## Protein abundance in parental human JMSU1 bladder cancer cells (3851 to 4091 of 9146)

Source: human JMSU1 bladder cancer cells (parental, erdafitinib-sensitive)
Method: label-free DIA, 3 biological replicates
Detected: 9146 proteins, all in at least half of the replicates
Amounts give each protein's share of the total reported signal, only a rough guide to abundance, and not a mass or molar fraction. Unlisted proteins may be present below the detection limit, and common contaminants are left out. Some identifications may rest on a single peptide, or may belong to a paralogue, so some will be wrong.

Protein mono-ADP-ribosyltransferase PARP12 (PARP12) [Q9H0J9]: 73 ppm; Acetyl-coenzyme A transporter 1 (SLC33A1) [O00400]: 73 ppm; Protein mago nashi homolog 2 (MAGOHB/MAGOH) [Q96A72]: 73 ppm; Microfibrillar-associated protein 1 (MFAP1) [P55081]: 73 ppm; Ribosomal protein S6 kinase delta-1 (RPS6KC1) [Q96S38]: 73 ppm; Heat shock 70 kDa protein 14 (HSPA14) [Q0VDF9]: 73 ppm; Endoplasmic reticulum-Golgi intermediate compartment protein 1 (ERGIC1) [Q969X5]: 73 ppm; GEM-interacting protein (GMIP) [Q9P107]: 73 ppm; Ubiquitin-like domain-containing CTD phosphatase 1 (UBLCP1) [Q8WVY7]: 73 ppm; UDP-glucose:glycoprotein glucosyltransferase 2 (UGGT2) [Q9NYU1]: 73 ppm; Membrane-associated tyrosine- and threonine-specific cdc2-inhibitory kinase (PKMYT1) [Q99640]: 73 ppm; RRP12-like protein (RRP12) [Q5JTH9]: 73 ppm; ADP-ribosylation factor GTPase-activating protein 1 (ARFGAP1) [Q8N6T3]: 73 ppm; Eukaryotic translation initiation factor 2-alpha kinase 3 (EIF2AK3) [Q9NZJ5]: 73 ppm; mRNA decay activator protein ZFP36L2 (ZFP36L2) [P47974]: 73 ppm.
WD repeat-containing protein 55 (WDR55) [Q9H6Y2]: 73 ppm; Ethanolamine kinase 1 (ETNK1) [Q9HBU6]: 73 ppm; Tastin (TROAP) [Q12815]: 73 ppm; Transcription elongation factor A protein-like 3 (TCEAL3) [Q969E4]: 73 ppm; Receptor-interacting serine/threonine-protein kinase 1 (RIPK1) [Q13546]: 73 ppm; TAF5-like RNA polymerase II p300/CBP-associated factor-associated factor 65 kDa subunit 5L (TAF5L) [O75529]: 73 ppm; Ubiquitin-associated protein 2 (UBAP2) [Q5T6F2]: 73 ppm; Centriolin (CNTRL) [Q7Z7A1]: 73 ppm; Oxysterol-binding protein-related protein 3 (OSBPL3) [Q9H4L5]: 73 ppm; Serine/threonine-protein kinase 11-interacting protein (STK11IP) [Q8N1F8]: 73 ppm; Sterol regulatory element-binding protein 1 (SREBF1) [P36956]: 72 ppm; Sodium bicarbonate cotransporter 3 (SLC4A7) [Q9Y6M7]: 72 ppm; Peripheral plasma membrane protein CASK (CASK) [O14936]: 72 ppm; Serine/threonine-protein kinase TAO1 (TAOK1) [Q7L7X3]: 72 ppm; Low-density lipoprotein receptor (LDLR) [P01130]: 72 ppm.
Epidermal growth factor receptor substrate 15-like 1 (EPS15L1) [Q9UBC2]: 72 ppm; Neuron navigator 3 (NAV3) [Q8IVL0]: 72 ppm; Transmembrane protein 87A (TMEM87A) [Q8NBN3]: 72 ppm; Large ribosomal subunit protein eL43 (RPL37A) [P61513]: 72 ppm; Tetratricopeptide repeat protein 38 (TTC38) [Q5R3I4]: 72 ppm; Hepatocyte growth factor receptor (MET) [P08581]: 72 ppm; REST corepressor 1 (RCOR1) [Q9UKL0]: 72 ppm; PDZ and LIM domain protein 4 (PDLIM4) [P50479]: 72 ppm; Gasdermin-E (GSDME) [O60443]: 72 ppm; CUGBP Elav-like family member 1 (CELF1) [Q92879]: 72 ppm; Intraflagellar transport protein 70A (IFT70A) [Q86WT1]: 72 ppm; Solute carrier family 25 member 33 (SLC25A33) [Q9BSK2]: 72 ppm; Separin (ESPL1) [Q14674]: 72 ppm; Rab11 family-interacting protein 2 (RAB11FIP2) [Q7L804]: 72 ppm, found in 2 of 3; Pogo transposable element with KRAB domain (POGK) [Q9P215]: 72 ppm.
E3 ubiquitin-protein ligase XIAP (XIAP) [P98170]: 72 ppm; Plasminogen activator inhibitor 2 (SERPINB2) [P05120]: 72 ppm; Ribosome-releasing factor 2, mitochondrial (GFM2) [Q969S9]: 72 ppm; Exocyst complex component 7 (EXOC7) [Q9UPT5]: 72 ppm; N-acetylneuraminate-9-phosphate synthase (NANS) [Q9NR45]: 72 ppm; DNA repair protein complementing XP-A cells (XPA) [P23025]: 72 ppm; NADH dehydrogenase [ubiquinone] 1 alpha subcomplex assembly factor 4 (NDUFAF4) [Q9P032]: 72 ppm; Dolichyl-diphosphooligosaccharide--protein glycosyltransferase subunit MAGT1 (MAGT1) [Q9H0U3]: 72 ppm; Trafficking protein particle complex subunit 13 (TRAPPC13) [A5PLN9]: 72 ppm; DNA-directed RNA polymerases I, II, and III subunit RPABC5 (POLR2L) [P62875]: 72 ppm; Nucleoplasmin-3 (NPM3) [O75607]: 72 ppm; Protein argonaute-1 (AGO1) [Q9UL18]: 72 ppm; Methylthioribose-1-phosphate isomerase (MRI1) [Q9BV20]: 72 ppm; Protein transport protein Sec23A (SEC23A) [Q15436]: 72 ppm; Serpin B6 (SERPINB6) [P35237]: 72 ppm.
Proline-rich protein 12 (PRR12) [Q9ULL5]: 72 ppm; LRP chaperone MESD (MESD) [Q14696]: 72 ppm; Cytochrome b5 type B (CYB5B) [O43169]: 72 ppm; NADH dehydrogenase [ubiquinone] 1 alpha subcomplex subunit 6 (NDUFA6) [P56556]: 72 ppm; F-actin-uncapping protein LRRC16A (CARMIL1) [Q5VZK9]: 72 ppm; Antiviral innate immune response effector IFIT1 (IFIT1) [P09914]: 72 ppm; Kelch-like protein 36 (KLHL36) [Q8N4N3]: 72 ppm; Lysine-specific demethylase 9 (RSBN1) [Q5VWQ0]: 72 ppm; Zinc finger CCCH domain-containing protein 7B (ZC3H7B) [Q9UGR2]: 72 ppm; Zinc finger protein 148 (ZNF148) [Q9UQR1]: 72 ppm; Glycerol-3-phosphate acyltransferase 3 (GPAT3) [Q53EU6]: 72 ppm; RELT-like protein 1 (RELL1) [Q8IUW5]: 72 ppm; Folliculin (FLCN) [Q8NFG4]: 72 ppm; Protein spire homolog 1 (SPIRE1) [Q08AE8]: 72 ppm; UMP-CMP kinase (CMPK1) [P30085]: 72 ppm.
m7GpppN-mRNA hydrolase (DCP2) [Q8IU60]: 72 ppm; DNA-directed RNA polymerase I subunit RPA34 (POLR1G) [O15446]: 72 ppm; BCL-6 corepressor (BCOR) [Q6W2J9]: 72 ppm; BPTF-associated chromatin complex component 1 (BACC1) [Q8IXM2]: 72 ppm; Transcriptional repressor protein YY1 (YY1) [P25490]: 71 ppm; Tissue factor pathway inhibitor (TFPI) [P10646]: 71 ppm; Paired amphipathic helix protein Sin3b (SIN3B) [O75182]: 71 ppm; E3 ubiquitin-protein ligase HECTD3 (HECTD3) [Q5T447]: 71 ppm; Integrator complex subunit 5 (INTS5) [Q6P9B9]: 71 ppm; DnaJ homolog subfamily B member 12 (DNAJB12) [Q9NXW2]: 71 ppm; Centrosomal protein of 162 kDa (CEP162) [Q5TB80]: 71 ppm; Polypyrimidine tract-binding protein 2 (PTBP2) [Q9UKA9]: 71 ppm; Torsin-1A-interacting protein 1 (TOR1AIP1) [Q5JTV8]: 71 ppm; Thioredoxin domain-containing protein 12 (TXNDC12) [O95881]: 71 ppm; KN motif and ankyrin repeat domain-containing protein 1 (KANK1) [Q14678]: 71 ppm.
Tyrosine-protein kinase Fyn (FYN) [P06241]: 71 ppm; Rab-like protein 6 (RABL6) [Q3YEC7]: 71 ppm; Ubiquitin domain-containing protein UBFD1 (UBFD1) [O14562]: 71 ppm; Protein NEDD1 (NEDD1) [Q8NHV4]: 71 ppm; U4/U6 small nuclear ribonucleoprotein Prp31 (PRPF31) [Q8WWY3]: 71 ppm; Ribosomal protein S6 kinase beta-1 (RPS6KB1) [P23443]: 71 ppm; Transcription initiation factor TFIID subunit 9 (TAF9) [Q16594]: 71 ppm; SUMO-activating enzyme subunit 2 (UBA2) [Q9UBT2]: 71 ppm; Barrier-to-autointegration factor (BANF1) [O75531]: 71 ppm; TRAF family member-associated NF-kappa-B activator (TANK) [Q92844]: 71 ppm; Nuclear RNA export factor 1 (NXF1) [Q9UBU9]: 71 ppm; Regulation of nuclear pre-mRNA domain-containing protein 1B (RPRD1B) [Q9NQG5]: 71 ppm; Spastin (SPAST) [Q9UBP0]: 71 ppm; Probable E3 ubiquitin-protein ligase HECTD4 (HECTD4) [Q9Y4D8]: 71 ppm; Pre-mRNA cleavage complex 2 protein Pcf11 (PCF11) [O94913]: 71 ppm.
Cytochrome c1, heme protein, mitochondrial (CYC1) [P08574]: 71 ppm; DDB1- and CUL4-associated factor 11 (DCAF11) [Q8TEB1]: 71 ppm; Ubiquitin thioesterase otulin (OTULIN) [Q96BN8]: 71 ppm; Endoplasmic reticulum metallopeptidase 1 (ERMP1) [Q7Z2K6]: 71 ppm; Cytochrome c oxidase subunit 7A2, mitochondrial (COX7A2) [P14406]: 71 ppm; 60S ribosome subunit biogenesis protein NIP7 homolog (NIP7) [Q9Y221]: 71 ppm; Alpha-soluble NSF attachment protein (NAPA) [P54920]: 71 ppm; HIRA-interacting protein 3 (HIRIP3) [Q9BW71]: 71 ppm; Zinc finger CCHC domain-containing protein 3 (ZCCHC3) [Q9NUD5]: 71 ppm; tRNA pseudouridine(38/39) synthase (PUS3) [Q9BZE2]: 71 ppm; Testis-expressed protein 10 (TEX10) [Q9NXF1]: 71 ppm; Transmembrane emp24 domain-containing protein 9 (TMED9) [Q9BVK6]: 71 ppm; Tyrosine-protein kinase CSK (CSK) [P41240]: 71 ppm; DDB1- and CUL4-associated factor 6 (DCAF6) [Q58WW2]: 71 ppm; Lipid scramblase CLPTM1L (CLPTM1L) [Q96KA5]: 71 ppm.
Thioredoxin domain-containing protein 11 (TXNDC11) [Q6PKC3]: 71 ppm; Zinc finger protein 512 (ZNF512) [Q96ME7]: 71 ppm; Probable ATP-dependent RNA helicase DDX49 (DDX49) [Q9Y6V7]: 71 ppm; Amyloid-beta precursor protein (APP) [P05067]: 71 ppm; Serine/threonine-protein phosphatase 4 catalytic subunit (PPP4C) [P60510]: 71 ppm; Arylsulfatase B (ARSB) [P15848]: 71 ppm; Protein SCAF11 (SCAF11) [Q99590]: 71 ppm; Transcriptional regulator QRICH1 (QRICH1) [Q2TAL8]: 71 ppm; Insulin-degrading enzyme (IDE) [P14735]: 71 ppm; Large ribosomal subunit protein mL37 (MRPL37) [Q9BZE1]: 71 ppm; Equilibrative nucleoside transporter 1 (SLC29A1) [Q99808]: 70 ppm; Claudin-11 (CLDN11) [O75508]: 70 ppm; Tubulin epsilon chain (TUBE1) [Q9UJT0]: 70 ppm; Transforming acidic coiled-coil-containing protein 1 (TACC1) [O75410]: 70 ppm; Transient receptor potential cation channel subfamily M member 4 (TRPM4) [Q8TD43]: 70 ppm.
Peptidyl-prolyl cis-trans isomerase E (PPIE) [Q9UNP9]: 70 ppm; DCC-interacting protein 13-alpha (APPL1) [Q9UKG1]: 70 ppm; Signal-transducing adaptor protein 2 (STAP2) [Q9UGK3]: 70 ppm; RNA-binding protein 6 (RBM6) [P78332]: 70 ppm; Integrator complex subunit 13 (INTS13) [Q9NVM9]: 70 ppm; Lysine-specific demethylase 2A (KDM2A) [Q9Y2K7]: 70 ppm; Dipeptidyl peptidase 1 (CTSC) [P53634]: 70 ppm; Ubiquitin carboxyl-terminal hydrolase 3 (USP3) [Q9Y6I4]: 70 ppm; Protein PET100 homolog, mitochondrial (PET100) [P0DJ07]: 70 ppm, found in 2 of 3; Probable U3 small nucleolar RNA-associated protein 11 (UTP11) [Q9Y3A2]: 70 ppm; Protein O-linked-mannose beta-1,2-N-acetylglucosaminyltransferase 1 (POMGNT1) [Q8WZA1]: 70 ppm; [F-actin]-monooxygenase MICAL3 (MICAL3) [Q7RTP6]: 70 ppm; DnaJ homolog subfamily C member 8 (DNAJC8) [O75937]: 70 ppm; Interleukin-18 (IL18) [Q14116]: 70 ppm; Meiosis regulator and mRNA stability factor 1 (MARF1) [Q9Y4F3]: 70 ppm.
Synaptophysin-like protein 1 (SYPL1) [Q16563]: 70 ppm; Synaptic vesicle membrane protein VAT-1 homolog (VAT1) [Q99536]: 70 ppm; Synaptosomal-associated protein 23 (SNAP23) [O00161]: 70 ppm; Protein YIPF3 (YIPF3) [Q9GZM5]: 70 ppm; Kelch-like protein 26 (KLHL26) [Q53HC5]: 70 ppm; Galactokinase (GALK1) [P51570]: 70 ppm; CDP-diacylglycerol--glycerol-3-phosphate 3-phosphatidyltransferase, mitochondrial (PGS1) [Q32NB8]: 70 ppm; Beclin 1-associated autophagy-related key regulator (ATG14) [Q6ZNE5]: 70 ppm; Histone-lysine N-methyltransferase 2D (KMT2D) [O14686]: 70 ppm; KAT8 regulatory NSL complex subunit 1 (KANSL1) [Q7Z3B3]: 70 ppm; Signal transducer and activator of transcription 2 (STAT2) [P52630]: 70 ppm; HMG box transcription factor BBX (BBX) [Q8WY36]: 70 ppm; YLP motif-containing protein 1 (YLPM1) [P49750]: 70 ppm; 2-hydroxyacyl-CoA lyase 1 (HACL1) [Q9UJ83]: 70 ppm; tRNA wybutosine-synthesizing protein 3 homolog (TYW3) [Q6IPR3]: 70 ppm.
Torsin-1A-interacting protein 2 (TOR1AIP2) [Q8NFQ8]: 70 ppm; Zinc finger protein 668 (ZNF668) [Q96K58]: 70 ppm; Interleukin-1 receptor accessory protein (IL1RAP) [Q9NPH3]: 70 ppm; Adenylate kinase isoenzyme 1 (AK1) [P00568]: 70 ppm; Optineurin (OPTN) [Q96CV9]: 70 ppm; Mitochondrial inner membrane protein OXA1L (OXA1L) [Q15070]: 70 ppm; Peroxisomal targeting signal 1 receptor (PEX5) [P50542]: 70 ppm; KH domain-containing, RNA-binding, signal transduction-associated protein 3 (KHDRBS3) [O75525]: 70 ppm; Poly(A) polymerase gamma (PAPOLG) [Q9BWT3]: 69 ppm; Leucine-rich melanocyte differentiation-associated protein (LRMDA) [Q9H2I8]: 69 ppm; Heat shock 70 kDa protein 13 (HSPA13) [P48723]: 69 ppm; Activating molecule in BECN1-regulated autophagy protein 1 (AMBRA1) [Q9C0C7]: 69 ppm; Presenilin-associated rhomboid-like protein, mitochondrial (PARL) [Q9H300]: 69 ppm; Solute carrier family 41 member 3 (SLC41A3) [Q96GZ6]: 69 ppm; Eukaryotic translation initiation factor 4E transporter (EIF4ENIF1) [Q9NRA8]: 69 ppm.
Mitogen-activated protein kinase 8 (MAPK8) [P45983]: 69 ppm; Anoctamin-6 (ANO6) [Q4KMQ2]: 69 ppm; Sorting nexin-25 (SNX25) [Q9H3E2]: 69 ppm, found in 2 of 3; Calpain-2 catalytic subunit (CAPN2) [P17655]: 69 ppm; Peregrin (BRPF1) [P55201]: 69 ppm; Zinc finger MIZ domain-containing protein 2 (ZMIZ2) [Q8NF64]: 69 ppm; RNA-binding region-containing protein 3 (RNPC3) [Q96LT9]: 69 ppm; Paired mesoderm homeobox protein 2 (PRRX2) [Q99811]: 69 ppm, found in 2 of 3; Transducin-like enhancer protein 3 (TLE3) [Q04726]: 69 ppm; Tyrosine-protein phosphatase non-receptor type 1 (PTPN1) [P18031]: 69 ppm; E3 ubiquitin-protein ligase RAD18 (RAD18) [Q9NS91]: 69 ppm; Laminin subunit alpha-1 (LAMA1) [P25391]: 69 ppm; Exostosin-like 3 (EXTL3) [O43909]: 69 ppm; Isopentenyl-diphosphate Delta-isomerase 1 (IDI1) [Q13907]: 69 ppm; Putative pre-mRNA-splicing factor ATP-dependent RNA helicase DHX32 (DHX32) [Q7L7V1]: 69 ppm.
Small COPII coat GTPase SAR1B (SAR1B) [Q9Y6B6]: 69 ppm; E3 ubiquitin-protein ligase Jade-2 (JADE2) [Q9NQC1]: 69 ppm; Sperm-associated antigen 1 (SPAG1) [Q07617]: 69 ppm; Probable ATP-dependent RNA helicase DHX40 (DHX40) [Q8IX18]: 69 ppm; Huntingtin-interacting protein 1 (HIP1) [O00291]: 69 ppm; Transcriptional activator protein Pur-alpha (PURA) [Q00577]: 69 ppm; Lysine-specific histone demethylase 2 (KDM1B) [Q8NB78]: 69 ppm; Glycogen [starch] synthase, muscle (GYS1) [P13807]: 69 ppm; Glycogenin-1 (GYG1) [P46976]: 69 ppm; Exostosin-like 2 (EXTL2) [Q9UBQ6]: 69 ppm; M-phase phosphoprotein 8 (MPHOSPH8) [Q99549]: 69 ppm; Rho GTPase-activating protein 1 (ARHGAP1) [Q07960]: 69 ppm; E3 ubiquitin-protein ligase RNF8 (RNF8) [O76064]: 69 ppm; Probable helicase with zinc finger domain (HELZ) [P42694]: 69 ppm; Reticulon-3 (RTN3) [O95197]: 69 ppm.
NPC intracellular cholesterol transporter 2 (NPC2) [P61916]: 69 ppm; Cell division cycle-associated protein 7 (CDCA7) [Q9BWT1]: 69 ppm; HLA class I histocompatibility antigen, alpha chain E (HLA-E) [P13747]: 68 ppm; Katanin-interacting protein (KATNIP) [O60303]: 68 ppm; Proteasome assembly chaperone 2 (PSMG2) [Q969U7]: 68 ppm; U7 snRNA-associated Sm-like protein LSm10 (LSM10) [Q969L4]: 68 ppm; 5'-AMP-activated protein kinase subunit beta-2 (PRKAB2) [O43741]: 68 ppm; SAFB-like transcription modulator (SLTM) [Q9NWH9]: 68 ppm; Interferon-induced protein with tetratricopeptide repeats 5 (IFIT5) [Q13325]: 68 ppm; Complement decay-accelerating factor (CD55) [P08174]: 68 ppm; rRNA methyltransferase 2, mitochondrial (MRM2) [Q9UI43]: 68 ppm; Small ribosomal subunit protein bS21m (MRPS21) [P82921]: 68 ppm; Protein O-glucosyltransferase 1 (POGLUT1) [Q8NBL1]: 68 ppm; NFU1 iron-sulfur cluster scaffold homolog, mitochondrial (NFU1) [Q9UMS0]: 68 ppm; Glycerol-3-phosphate dehydrogenase, mitochondrial (GPD2) [P43304]: 68 ppm.
Thiamine transporter 1 (SLC19A2) [O60779]: 68 ppm; G protein pathway suppressor 2 (GPS2) [Q13227]: 68 ppm; WD repeat-containing protein 19 (WDR19) [Q8NEZ3]: 68 ppm; General transcription factor 3C polypeptide 5 (GTF3C5) [Q9Y5Q8]: 68 ppm; Poly(rC)-binding protein 4 (PCBP4) [P57723]: 68 ppm; Syntaxin-7 (STX7) [O15400]: 68 ppm; DNA replication factor Cdt1 (CDT1) [Q9H211]: 68 ppm; Guanine nucleotide-binding protein subunit alpha-13 (GNA13) [Q14344]: 68 ppm; Syntaxin-binding protein 1 (STXBP1) [P61764]: 68 ppm; E3 ubiquitin-protein ligase ZNF598 (ZNF598) [Q86UK7]: 68 ppm; F-box/WD repeat-containing protein 8 (FBXW8) [Q8N3Y1]: 68 ppm; CUB domain-containing protein 1 (CDCP1) [Q9H5V8]: 68 ppm; YEATS domain-containing protein 4 (YEATS4) [O95619]: 68 ppm; Serine/threonine-protein kinase 26 (STK26) [Q9P289]: 68 ppm; Phosphatidate phosphatase LPIN1 (LPIN1) [Q14693]: 68 ppm.
Mediator of RNA polymerase II transcription subunit 17 (MED17) [Q9NVC6]: 68 ppm.